top1l, DNA topoisomerase I, Danio rerio

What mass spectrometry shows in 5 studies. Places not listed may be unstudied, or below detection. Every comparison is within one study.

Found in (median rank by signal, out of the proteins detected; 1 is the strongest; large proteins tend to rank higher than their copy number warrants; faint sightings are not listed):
* embryo  #460 of 7700 (1 study)
* larva  #740 of 3700 (2 studies, 250 to 1200)
* larval trunk  #1200 of 5700 (1 study)
* atrium  #2700 of 5300 (1 study)
* ventricle  #3200 of 5000 (1 study)